== TG 17:0_18:1_20:5 ==

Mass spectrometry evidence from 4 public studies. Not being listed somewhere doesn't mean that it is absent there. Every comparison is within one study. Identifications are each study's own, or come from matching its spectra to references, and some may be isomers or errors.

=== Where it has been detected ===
• liver (Mus musculus): 2 studies
• skeletal muscle (Danio rerio): 1 study
• whole body (Haemonchus contortus): 1 study

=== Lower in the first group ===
• Fads2 knockout vs wild type [liver of 8-10 week old male C57BL/6J mice]: 1.9x (n=3)